**dap1b – Death-associated protein-like 1 homolog, Danio rerio [Q9I9N0]**

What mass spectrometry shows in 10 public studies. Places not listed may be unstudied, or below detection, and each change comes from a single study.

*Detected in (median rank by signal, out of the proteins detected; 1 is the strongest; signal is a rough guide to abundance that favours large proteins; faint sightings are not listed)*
brain | no. 360 of 710 (1 study)
embryo | no. 1000 of 5700 (2 studies, 820 to 1300)
liver | no. 1300 of 5200 (1 study)
retina | no. 870 of 1300 (1 study)
larva | no. 2100 of 6000 (1 study)
atrium | no. 2400 of 5300 (1 study)
larval trunk | no. 2600 of 5700 (1 study)
ventricle | no. 2800 of 5000 (1 study)

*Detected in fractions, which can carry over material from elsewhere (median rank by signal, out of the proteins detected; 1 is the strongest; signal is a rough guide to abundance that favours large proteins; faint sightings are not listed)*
lens, nucleus | no. 300 of 1500 (1 study)
lens, cortex | no. 380 of 1600 (1 study)

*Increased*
day 14 (stationary phase) vs day 8 (exponential phase) [zebrafish PAC2 embryonic cell line cultured cells]: 4.6x (n=4)
day 18 (early stationary phase) vs day 7 (mid-exponential phase) [zebrafish PAC2 embryonic cell line cultured cells]: 12x (n=3)